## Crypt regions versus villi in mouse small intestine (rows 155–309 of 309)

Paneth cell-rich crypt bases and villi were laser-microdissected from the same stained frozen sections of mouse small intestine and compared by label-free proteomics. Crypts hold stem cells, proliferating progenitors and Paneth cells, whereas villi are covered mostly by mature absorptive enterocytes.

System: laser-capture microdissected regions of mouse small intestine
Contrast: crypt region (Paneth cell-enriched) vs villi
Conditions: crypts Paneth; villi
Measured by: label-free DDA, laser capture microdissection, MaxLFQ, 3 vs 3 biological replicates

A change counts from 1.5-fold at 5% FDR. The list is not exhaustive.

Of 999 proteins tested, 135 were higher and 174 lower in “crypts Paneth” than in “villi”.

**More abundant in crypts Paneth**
{"gene name": "Rab27a", "accession": "Q9ERI2", "fold": "3×", "same direction in": "3/3"}
{"gene name": "Prkar1a", "accession": "Q9DBC7", "fold": "3×", "same direction in": "3/3"}
{"gene name": "Pon3", "accession": "Q62087", "fold": "3×", "same direction in": "3/3"}
{"gene name": "Ptgfrn", "accession": "Q9WV91", "fold": "3×", "same direction in": "3/3"}
{"gene name": "Armc10", "accession": "Q9D0L7", "fold": "2.9×", "same direction in": "3/3"}
{"gene name": "Tm9sf3", "accession": "Q9ET30", "fold": "2.9×", "same direction in": "3/3"}
{"gene name": "Fkbp11", "accession": "Q9D1M7", "fold": "2.8×", "same direction in": "3/3"}
{"gene name": "Atp2a3", "accession": "Q64518", "fold": "2.8×", "same direction in": "3/3"}
{"gene name": "Nop56", "accession": "Q9D6Z1", "fold": "2.8×", "same direction in": "3/3"}
{"gene name": "Rpsa", "accession": "P14206", "fold": "2.7×", "same direction in": "3/3"}
{"gene name": "Hyou1", "accession": "Q9JKR6", "fold": "2.7×", "same direction in": "3/3"}
{"gene name": "Slmap", "accession": "Q3URD3", "fold": "2.7×", "same direction in": "3/3"}
{"gene name": "Rplp0", "accession": "P14869", "fold": "2.7×", "same direction in": "3/3"}
{"gene name": "Cpd", "accession": "O89001", "fold": "2.7×", "same direction in": "3/3"}
{"gene name": "Golm1", "accession": "Q91XA2", "fold": "2.7×", "same direction in": "3/3"}
{"gene name": "Rps26", "accession": "P62855", "fold": "2.7×", "same direction in": "3/3"}
{"gene name": "Aoc3", "accession": "O70423", "fold": "2.6×", "same direction in": "3/3"}
{"gene name": "Eif3l", "accession": "Q8QZY1", "fold": "2.6×", "same direction in": "3/3"}
{"gene name": "Sec61a1", "accession": "P61620", "fold": "2.6×", "same direction in": "3/3"}
{"gene name": "Itga2", "accession": "Q62469", "fold": "2.6×", "same direction in": "3/3"}
{"gene name": "Acin1", "accession": "Q9JIX8", "fold": "2.6×", "same direction in": "3/3"}
{"gene name": "Galnt7", "accession": "Q80VA0", "fold": "2.5×", "same direction in": "3/3"}
{"gene name": "Ppib", "accession": "P24369", "fold": "2.5×", "same direction in": "3/3"}
{"gene name": "Tmed9", "accession": "Q99KF1", "fold": "2.5×", "same direction in": "3/3"}
{"gene name": "Mlec", "accession": "Q6ZQI3", "fold": "2.5×", "same direction in": "3/3"}
{"gene name": "Ssr1", "accession": "Q9CY50", "fold": "2.4×", "same direction in": "3/3"}
{"gene name": "Tmpo", "accession": "Q61033", "fold": "2.4×", "same direction in": "3/3"}
{"gene name": "Myh11", "accession": "O08638", "fold": "2.4×", "same direction in": "3/3"}
{"gene name": "Apmap", "accession": "Q9D7N9", "fold": "2.4×", "same direction in": "3/3"}
{"gene name": "Rpl27", "accession": "P61358", "fold": "2.4×", "same direction in": "3/3"}
{"gene name": "Cavin2", "accession": "Q63918", "fold": "2.4×", "same direction in": "3/3"}
{"gene name": "Rps13", "accession": "P62301", "fold": "2.4×", "same direction in": "3/3"}
{"gene name": "Eif3a", "accession": "P23116", "fold": "2.3×", "same direction in": "3/3"}
{"gene name": "Sec11a", "accession": "Q9R0P6", "fold": "2.3×", "same direction in": "3/3"}
{"gene name": "Rplp2", "accession": "P99027", "fold": "2.3×", "same direction in": "3/3"}
{"gene name": "Hnrnph1", "accession": "O35737", "fold": "2.3×", "same direction in": "3/3"}
{"gene name": "Dkc1", "accession": "Q9ESX5", "fold": "2.3×", "same direction in": "3/3"}
{"gene name": "Bgn", "accession": "P28653", "fold": "2.3×", "same direction in": "3/3"}
{"gene name": "Tmed5", "accession": "Q9CXE7", "fold": "2.3×", "same direction in": "3/3"}
{"gene name": "Tpm2", "accession": "P58774", "fold": "2.3×", "same direction in": "3/3"}
{"gene name": "Dhrs7", "accession": "Q9CXR1", "fold": "2.2×", "same direction in": "3/3"}
{"gene name": "Srp68", "accession": "Q8BMA6", "fold": "2.2×", "same direction in": "3/3"}
{"gene name": "Prxl2a", "accession": "Q9CYH2", "fold": "2.2×", "same direction in": "3/3"}
{"gene name": "Rras", "accession": "P10833", "fold": "2.2×", "same direction in": "3/3"}
{"gene name": "Vars1", "accession": "Q9Z1Q9", "fold": "2.2×", "same direction in": "3/3"}
{"gene name": "Rpl23", "accession": "P62830", "fold": "2.1×", "same direction in": "3/3"}
{"gene name": "Rpl10a", "accession": "P53026", "fold": "2.1×", "same direction in": "3/3"}
{"gene name": "Numa1", "accession": "E9Q7G0", "fold": "2.1×", "same direction in": "3/3"}
{"gene name": "Rap1a", "accession": "P62835", "fold": "2.1×", "same direction in": "3/3"}
{"gene name": "Ssr4", "accession": "Q62186", "fold": "2×", "same direction in": "3/3"}
{"gene name": "Hacd3", "accession": "Q8K2C9", "fold": "2×", "same direction in": "3/3"}
{"gene name": "Hdlbp", "accession": "Q8VDJ3", "fold": "2×", "same direction in": "3/3"}
{"gene name": "Hnrnpa2b1", "accession": "O88569", "fold": "2×", "same direction in": "3/3"}
{"gene name": "Hspg2", "accession": "Q05793", "fold": "2×", "same direction in": "3/3"}
{"gene name": "Ddost", "accession": "O54734", "fold": "1.9×", "same direction in": "3/3"}
{"gene name": "Lamp2", "accession": "P17047", "fold": "1.9×", "same direction in": "3/3"}
{"gene name": "Rpn2", "accession": "Q9DBG6", "fold": "1.9×", "same direction in": "3/3"}
{"gene name": "Eprs1", "accession": "Q8CGC7", "fold": "1.9×", "same direction in": "3/3"}
{"gene name": "Rpl12", "accession": "P35979", "fold": "1.8×", "same direction in": "3/3"}
{"gene name": "Col6a2", "accession": "Q02788", "fold": "1.8×", "same direction in": "3/3"}
{"gene name": "Col6a1", "accession": "Q04857", "fold": "1.8×", "same direction in": "3/3"}
{"gene name": "Rps8", "accession": "P62242", "fold": "1.8×", "same direction in": "3/3"}
{"gene name": "Rpl4", "accession": "Q9D8E6", "fold": "1.8×", "same direction in": "3/3"}
{"gene name": "Ddx3x", "accession": "Q62167", "fold": "1.7×", "same direction in": "3/3"}
{"gene name": "Banf1", "accession": "O54962", "fold": "1.7×", "same direction in": "3/3"}

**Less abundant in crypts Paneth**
{"symbol": "Enpp7", "accession": "Q3TIW9", "fold": "4.8×", "same direction in": "3/3"}
{"symbol": "Serpinb1a", "accession": "Q9D154", "fold": "4.7×", "same direction in": "3/3"}
{"symbol": "Myo1d", "accession": "Q5SYD0", "fold": "4.7×", "same direction in": "3/3"}
{"symbol": "Hectd3", "accession": "Q3U487", "fold": "4.6×", "same direction in": "3/3"}
{"symbol": "Uqcrc2", "accession": "Q9DB77", "fold": "4.5×", "same direction in": "3/3"}
{"symbol": "Lap3", "accession": "Q9CPY7", "fold": "4.5×", "same direction in": "3/3"}
{"symbol": "Abhd12", "accession": "Q99LR1", "fold": "4.5×", "same direction in": "3/3"}
{"symbol": "Acadvl", "accession": "P50544", "fold": "4.4×", "same direction in": "3/3"}
{"symbol": "Faah", "accession": "O08914", "fold": "4.3×", "same direction in": "3/3"}
{"symbol": "Myo18a", "accession": "Q9JMH9", "fold": "4.2×", "same direction in": "3/3"}
{"symbol": "Rnf213", "accession": "E9Q555", "fold": "3.9×", "same direction in": "3/3"}
{"symbol": "Sgpl1", "accession": "Q8R0X7", "fold": "3.9×", "same direction in": "3/3"}
{"symbol": "Slc2a2", "accession": "P14246", "fold": "3.9×", "same direction in": "2/2"}
{"symbol": "Mrps30", "accession": "Q9D0G0", "fold": "3.9×", "same direction in": "3/3"}
{"symbol": "Myh14", "accession": "Q6URW6", "fold": "3.9×", "same direction in": "3/3"}
{"symbol": "Cyb5a", "accession": "P56395", "fold": "3.8×", "same direction in": "3/3"}
{"symbol": "Lta4h", "accession": "P24527", "fold": "3.7×", "same direction in": "3/3"}
{"symbol": "Hbb-b1", "accession": "P02088", "fold": "3.7×", "same direction in": "3/3"}
{"symbol": "Krt8", "accession": "P11679", "fold": "3.7×", "same direction in": "3/3"}
{"symbol": "Cyb5r3", "accession": "Q9DCN2", "fold": "3.6×", "same direction in": "3/3"}
{"symbol": "Ehd4", "accession": "Q9EQP2", "fold": "3.6×", "same direction in": "3/3"}
{"symbol": "Itga3", "accession": "Q62470", "fold": "3.6×", "same direction in": "3/3"}
{"symbol": "Cdhr2", "accession": "E9Q7P9", "fold": "3.6×", "same direction in": "3/3"}
{"symbol": "Mdh2", "accession": "P08249", "fold": "3.6×", "same direction in": "3/3"}
{"symbol": "Hsd17b11", "accession": "Q9EQ06", "fold": "3.6×", "same direction in": "3/3"}
{"symbol": "Slc25a24", "accession": "Q8BMD8", "fold": "3.5×", "same direction in": "3/3"}
{"symbol": "Slc3a2", "accession": "P10852", "fold": "3.5×", "same direction in": "3/3"}
{"symbol": "Ugt1a7", "accession": "Q6ZQM8", "fold": "3.5×", "same direction in": "3/3"}
{"symbol": "Ano6", "accession": "Q6P9J9", "fold": "3.5×", "same direction in": "3/3"}
{"symbol": "Lcp1", "accession": "Q61233", "fold": "3.4×", "same direction in": "3/3"}
{"symbol": "Mvp", "accession": "Q9EQK5", "fold": "3.4×", "same direction in": "3/3"}
{"symbol": "Atp1a1", "accession": "Q8VDN2", "fold": "3.3×", "same direction in": "3/3"}
{"symbol": "Iqgap2", "accession": "Q3UQ44", "fold": "3.3×", "same direction in": "3/3"}
{"symbol": "Ehhadh", "accession": "Q9DBM2", "fold": "3.3×", "same direction in": "3/3"}
{"symbol": "Abcd3", "accession": "P55096", "fold": "3.2×", "same direction in": "3/3"}
{"symbol": "Mcu", "accession": "Q3UMR5", "fold": "3.2×", "same direction in": "3/3"}
{"symbol": "Krt19", "accession": "P19001", "fold": "3.1×", "same direction in": "3/3"}
{"symbol": "Abcb1a", "accession": "P21447", "fold": "3.1×", "same direction in": "2/2"}
{"symbol": "Gpd2", "accession": "Q64521", "fold": "3.1×", "same direction in": "3/3"}
{"symbol": "Dera", "accession": "Q91YP3", "fold": "3×", "same direction in": "3/3"}
{"symbol": "Vdac2", "accession": "Q60930", "fold": "3×", "same direction in": "3/3"}
{"symbol": "Slc5a1", "accession": "Q8C3K6", "fold": "2.9×", "same direction in": "3/3"}
{"symbol": "Hadhb", "accession": "Q99JY0", "fold": "2.8×", "same direction in": "3/3"}
{"symbol": "Bak1", "accession": "O08734", "fold": "2.8×", "same direction in": "3/3"}
{"symbol": "Gna11", "accession": "P21278", "fold": "2.8×", "same direction in": "3/3"}
{"symbol": "Chdh", "accession": "Q8BJ64", "fold": "2.8×", "same direction in": "3/3"}
{"symbol": "Atp1b1", "accession": "P14094", "fold": "2.7×", "same direction in": "3/3"}
{"symbol": "Flnb", "accession": "Q80X90", "fold": "2.7×", "same direction in": "3/3"}
{"symbol": "Aldh9a1", "accession": "Q9JLJ2", "fold": "2.7×", "same direction in": "3/3"}
{"symbol": "Cdh17", "accession": "Q9R100", "fold": "2.7×", "same direction in": "3/3"}
{"symbol": "Aldob", "accession": "Q91Y97", "fold": "2.7×", "same direction in": "3/3"}
{"symbol": "Anxa13", "accession": "Q99JG3", "fold": "2.6×", "same direction in": "3/3"}
{"symbol": "Mdh1", "accession": "P14152", "fold": "2.6×", "same direction in": "3/3"}
{"symbol": "Ppp1r12b", "accession": "Q8BG95", "fold": "2.6×", "same direction in": "3/3"}
{"symbol": "Plec", "accession": "Q9QXS1", "fold": "2.6×", "same direction in": "3/3"}
{"symbol": "Ilvbl", "accession": "Q8BU33", "fold": "2.6×", "same direction in": "3/3"}
{"symbol": "Tufm", "accession": "Q8BFR5", "fold": "2.6×", "same direction in": "3/3"}
{"symbol": "Ldha", "accession": "P06151", "fold": "2.5×", "same direction in": "3/3"}
{"symbol": "Anxa2", "accession": "P07356", "fold": "2.5×", "same direction in": "3/3"}
{"symbol": "Pfn1", "accession": "P62962", "fold": "2.5×", "same direction in": "3/3"}
{"symbol": "Lgals2", "accession": "Q9CQW5", "fold": "2.5×", "same direction in": "3/3"}
{"symbol": "Cand1", "accession": "Q6ZQ38", "fold": "2.5×", "same direction in": "3/3"}
{"symbol": "Por", "accession": "P37040", "fold": "2.4×", "same direction in": "3/3"}
{"symbol": "Tnc", "accession": "Q80YX1", "fold": "2.4×", "same direction in": "3/3"}
{"symbol": "Ezr", "accession": "P26040", "fold": "2.4×", "same direction in": "3/3"}
{"symbol": "Actn4", "accession": "P57780", "fold": "2.4×", "same direction in": "3/3"}
{"symbol": "Myo6", "accession": "Q64331", "fold": "2.3×", "same direction in": "3/3"}
{"symbol": "Myo7b", "accession": "Q99MZ6", "fold": "2.3×", "same direction in": "3/3"}
{"symbol": "Ogdh", "accession": "Q60597", "fold": "2.3×", "same direction in": "3/3"}
{"symbol": "Sdhb", "accession": "Q9CQA3", "fold": "2.3×", "same direction in": "3/3"}
{"symbol": "Lgals4", "accession": "Q8K419", "fold": "2.3×", "same direction in": "3/3"}
{"symbol": "Plin3", "accession": "Q9DBG5", "fold": "2.2×", "same direction in": "3/3"}
{"symbol": "H2-D1", "accession": "P01899", "fold": "2.2×", "same direction in": "3/3"}
{"symbol": "Anxa4", "accession": "P97429", "fold": "2.2×", "same direction in": "3/3"}
{"symbol": "Coro1c", "accession": "Q9WUM4", "fold": "2.1×", "same direction in": "3/3"}
{"symbol": "Anxa6", "accession": "P14824", "fold": "2.1×", "same direction in": "3/3"}
{"symbol": "Hadha", "accession": "Q8BMS1", "fold": "2.1×", "same direction in": "3/3"}
{"symbol": "Nid2", "accession": "O88322", "fold": "2.1×", "same direction in": "3/3"}
{"symbol": "Ptprc", "accession": "P06800", "fold": "2×", "same direction in": "3/3"}
{"symbol": "Dync1li1", "accession": "Q8R1Q8", "fold": "2×", "same direction in": "3/3"}
{"symbol": "Calm1", "accession": "P0DP26", "fold": "2×", "same direction in": "3/3"}
{"symbol": "Atp5f1c", "accession": "Q91VR2", "fold": "1.9×", "same direction in": "3/3"}
{"symbol": "Pof1b", "accession": "Q8K4L4", "fold": "1.9×", "same direction in": "3/3"}
{"symbol": "H2-K1", "accession": "P01901", "fold": "1.9×", "same direction in": "3/3"}
{"symbol": "Atp5f1a", "accession": "Q03265", "fold": "1.8×", "same direction in": "3/3"}
{"symbol": "Sfxn1", "accession": "Q99JR1", "fold": "1.8×", "same direction in": "3/3"}
{"symbol": "Mtch2", "accession": "Q791V5", "fold": "1.8×", "same direction in": "3/3"}
{"symbol": "Copa", "accession": "Q8CIE6", "fold": "1.8×", "same direction in": "3/3"}
{"symbol": "Myl12b", "accession": "Q3THE2", "fold": "1.7×", "same direction in": "3/3"}
{"symbol": "Cyc1", "accession": "Q9D0M3", "fold": "1.7×", "same direction in": "3/3"}